Carbonic anhydrase 7 (Ca7) in Mus musculus

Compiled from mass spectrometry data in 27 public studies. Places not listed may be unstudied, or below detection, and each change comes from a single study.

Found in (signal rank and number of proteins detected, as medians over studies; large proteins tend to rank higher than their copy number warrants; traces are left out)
cerebellum: rank 1600 of 6000 (7 studies, 790 to 4000)
hippocampus: rank 2900 of 6700 (5 studies, 2400 to 5200)
cortex: rank 2900 of 6700 (1 study)
testis: rank 3100 of 7200 (1 study)
midbrain: rank 2900 of 5100 (1 study)
striatum: rank 3000 of 5100 (1 study)
brain: rank 4000 of 7500 (9 studies, middle half 3900 to 4300)
embryo: rank 3500 of 5700 (1 study)
cerebral cortex: rank 4400 of 7000 (2 studies, 4200 to 4600)
liver: rank 7200 of 11000 (1 study)
kidney: rank 7300 of 11000 (1 study)

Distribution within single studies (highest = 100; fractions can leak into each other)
cerebellum 100, cerebral cortex 34
brain 100, liver 36, kidney 34

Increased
brain of C57BL/6J mice; 4 weeks vs 1 week of age: quantified only in 4 weeks (n=9)

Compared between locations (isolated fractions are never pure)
Mus musculus; kidney vs brain: 3x lower (n=2)
Mus musculus; liver vs brain: 2.8x lower (n=2)